**Octadecanol**

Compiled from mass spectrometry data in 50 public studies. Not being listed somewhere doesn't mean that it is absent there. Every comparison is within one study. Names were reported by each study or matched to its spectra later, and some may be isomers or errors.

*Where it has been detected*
* blood serum (Mus musculus)	7 studies
* liver (Mus musculus)	5 studies
* blood plasma (Homo sapiens)	3 studies
* cultured cells (Escherichia coli)	2 studies
* cerebrospinal fluid (Homo sapiens)	2 studies
* kidney (Mus musculus)	2 studies
* heart (Mus musculus)	2 studies
* cultured cells (Acinetobacter johnsonii)	1 study
* cultured cells (Acinetobacter radioresistens)	1 study
* bulb (Allium sativum)	1 study
* cultured cells (Auxenochlorella protothecoides)	1 study
* blood plasma (Bos taurus)	1 study
* uterine fluid (Bos taurus)	1 study
* whole larvae (Centroptilum triangulifer)	1 study
* cultured cells (Chlamydomonas reinhardtii)	1 study
* whole body (Drosophila melanogaster)	1 study
* head (Drosophila melanogaster)	1 study
* feces (Felis catus)	1 study
* fruit (Fragaria x ananassa)	1 study
* breast (Homo sapiens)	1 study
* armpit skin surface (Homo sapiens)	1 study
* saliva (Homo sapiens)	1 study
* urine (Homo sapiens)	1 study
* PC-3 cells (Homo sapiens)	1 study
* K562 cells (Homo sapiens)	1 study
* breast milk (Homo sapiens)	1 study
* blood serum (Homo sapiens)	1 study
* feces (Homo sapiens)	1 study
* cerebellum (Homo sapiens)	1 study
* inferior temporal gyrus (Homo sapiens)	1 study
* HEK293 cells (Homo sapiens)	1 study
* HEK293T cells (Homo sapiens)	1 study
* leaf (Lactuca sativa)	1 study
* fruit (Malus domestica)	1 study
* pupa (Megachile rotundata)	1 study
* blood plasma (Mirounga angustirostris)	1 study
* lung (Mus musculus)	1 study
* blood serum (Mus musculus with Pseudomonas aeruginosa)	1 study
* blood plasma (Mus musculus)	1 study
* bone marrow-derived macrophages (Mus musculus)	1 study
* cecal contents (Mus musculus with Clostridium sporogenes)	1 study
* feces (Mus musculus with Clostridium sporogenes)	1 study
* urine (Mus musculus)	1 study
* skeletal muscle (Mus musculus)	1 study
* leaf (Ocimum basilicum)	1 study
* whole plant (Oryza sativa)	1 study
* placenta (Rattus norvegicus)	1 study
* fruit (Solanum lycopersicum)	1 study
* cultured cells (Staphylococcus aureus)	1 study
* feces (Sus scrofa)	1 study
* feces (Sus scrofa with Escherichia coli)	1 study
* wine (Vitis vinifera)	1 study

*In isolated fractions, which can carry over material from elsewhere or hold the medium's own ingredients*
* skeletal muscle, mitochondrial matrix (Mus musculus)	2 studies
* skeletal muscle, extramitochondrial buffer (Mus musculus)	2 studies
* cultured cells, culture medium (Acinetobacter johnsonii)	1 study
* cultured cells, culture medium (Acinetobacter radioresistens)	1 study
* cultured cells, culture medium (Escherichia coli)	1 study
* skeletal muscle, mitochondria (Mus musculus)	1 study

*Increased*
* antiperspirant (day 1) vs no product — armpit skin surface secretions collected on cotton balls from adult volunteers — 52x (n=14)

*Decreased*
* clindamycin with placebo (days 26-28) vs baseline — feces of healthy adult domestic shorthair cats — 1.8x (n=8)